Danio rerio CWF19-like protein 1 (cwf19l1)

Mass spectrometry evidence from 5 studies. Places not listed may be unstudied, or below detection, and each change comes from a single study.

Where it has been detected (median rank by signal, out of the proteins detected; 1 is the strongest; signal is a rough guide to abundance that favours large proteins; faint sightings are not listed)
embryo  #3100 of 7700 (1 study)
liver  #2700 of 5200 (1 study)
PAC2 cells  #3200 of 6400 (1 study)
larval trunk  #3600 of 6800 (1 study)
larva  #3400 of 6000 (1 study)